**Ig-like domain-containing protein (A0A5F7ZIK9) in Macaca mulatta**

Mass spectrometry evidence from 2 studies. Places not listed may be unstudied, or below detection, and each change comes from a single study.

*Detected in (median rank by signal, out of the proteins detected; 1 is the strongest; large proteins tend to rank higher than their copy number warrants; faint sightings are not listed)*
seminal plasma	rank 940 of 1600 (1 study)

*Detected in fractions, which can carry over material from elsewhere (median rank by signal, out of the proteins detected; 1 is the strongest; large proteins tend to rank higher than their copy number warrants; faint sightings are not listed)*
amniotic fluid, depleted of abundant proteins	rank 360 of 1300 (1 study)

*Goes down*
gestation day 110 vs day 85 [albumin-depleted amniotic fluid from pregnant rhesus macaques]: 1.5× (n=7)